**Igkv3-5 – Immunoglobulin kappa chain variable 3-5 in Mus musculus [A0A140T8M6]**

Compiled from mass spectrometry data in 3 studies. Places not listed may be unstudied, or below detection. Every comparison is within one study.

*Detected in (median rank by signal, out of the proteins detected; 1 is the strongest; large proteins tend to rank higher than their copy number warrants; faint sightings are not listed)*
spleen; no. 3700 of 8500 (2 studies, 3500 to 3800)
colon; no. 3800 of 7500 (1 study)
lung; no. 4400 of 7900 (1 study)
intestine; no. 5300 of 8000 (1 study)